# Atg3 Ubiquitin-like-conjugating enzyme ATG3 in Rattus norvegicus [Q6AZ50]

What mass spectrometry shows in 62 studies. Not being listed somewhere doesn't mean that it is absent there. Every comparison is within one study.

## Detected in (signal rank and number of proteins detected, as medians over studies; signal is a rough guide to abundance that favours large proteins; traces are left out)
* NR8383 cells	rank 1200 of 3700 (2 studies, 920 to 1500)
* INS-1 cells	rank 1500 of 5000 (1 study)
* nucleus accumbens	rank 1700 of 5900 (2 studies, 1300 to 2100)
* spinal cord	rank 1700 of 5500 (4 studies, 980 to 3100)
* lung	rank 1600 of 5100 (3 studies, 1200 to 2200)
* prostate	rank 1400 of 3900 (1 study)
* oligodendrocyte precursor cells	rank 1400 of 3400 (1 study)
* spleen	rank 1200 of 2600 (1 study)
* RCS cells	rank 1400 of 3400 (1 study)
* neurointermediate lobe of pituitary	rank 2100 of 7400 (2 studies, 2000 to 2200)
* liver	rank 1500 of 3400 (9 studies, middle half 1400 to 1800)
* cortical neurons	rank 1800 of 4700 (1 study)
* lateral septum	rank 1700 of 3800 (1 study)
* PC12 cells	rank 1700 of 3600 (3 studies, 680 to 2100)
* INS-1 832/13 cells	rank 1600 of 3200 (1 study)
* cerebellar white matter	rank 2000 of 4900 (1 study)
* hippocampus	rank 2100 of 4800 (7 studies, 1600 to 3400)
* cerebellum molecular layer	rank 2200 of 5100 (1 study)
* spermatids	rank 2000 of 4200 (1 study)
* frontal cortex	rank 2300 of 5800 (2 studies, 1600 to 3100)
* INS-1E cells	rank 3100 of 10000 (1 study)
* cultured neuronal cells	rank 2500 of 6300 (1 study)
* right atrium	rank 2400 of 5700 (1 study)
* spermatocytes	rank 2100 of 4300 (1 study)
* brain	rank 2000 of 3400 (6 studies, 1500 to 2500)
* medial amygdala	rank 2300 of 4500 (1 study)
* cardiomyocytes	rank 2400 of 4700 (2 studies, 1600 to 3200)
* testis	rank 1900 of 3000 (4 studies, 1600 to 2300)
* kidney	rank 3100 of 7300 (3 studies, 3000 to 4000)
* trigeminal ganglion	rank 2600 of 4800 (1 study)
* left atrium	rank 2800 of 5600 (1 study)
* neocortex	rank 2200 of 3300 (1 study)
* thymus	rank 2400 of 3800 (1 study)
* Sertoli cells	rank 2600 of 4400 (1 study)
* right ventricle	rank 2900 of 5300 (1 study)
* cerebral cortex	rank 2500 of 3900 (1 study)
* left ventricle	rank 2900 of 5400 (1 study)
* kidney tubules	rank 3200 of 5900 (1 study)
* medial prefrontal cortex	rank 3000 of 4500 (1 study)
* heart	rank 3000 of 4300 (4 studies, 780 to 3100)
* bone marrow mesenchymal stromal cells	rank 3900 of 7300 (1 study)
* glomerulus	rank 3800 of 6200 (1 study)
* primitive heart tube	rank 4300 of 7100 (1 study)
* heart primordium	rank 4700 of 7200 (1 study)

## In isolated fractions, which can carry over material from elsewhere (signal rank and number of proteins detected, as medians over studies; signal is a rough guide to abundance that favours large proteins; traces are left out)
* INS-1E cells, cytoplasm	rank 1500 of 6800 (1 study)

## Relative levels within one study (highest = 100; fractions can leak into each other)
* testis 100, lung 95, kidney 62, skeletal muscle 27
* fractions of INS-1E cells: cytoplasm 100, whole 32, nucleus 5, membranes 2

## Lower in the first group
* primary cells from DMBA-induced mammary tumours of female Wistar rats, expanded in culture | 3D spheroid culture vs 2D monolayer culture | 1.7x (n=5)

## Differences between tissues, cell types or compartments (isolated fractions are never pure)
* Rattus norvegicus INS-1E cells | cytoplasm vs total lysate | 2.2x higher (n=3)
* Rattus norvegicus INS-1E cells | membrane fraction vs total lysate | 18x lower (n=3)
* Rattus norvegicus INS-1E cells | nucleus vs total lysate | 6.3x lower (n=3)
* Rattus norvegicus | testis vs kidney | 1.6x higher (n=4)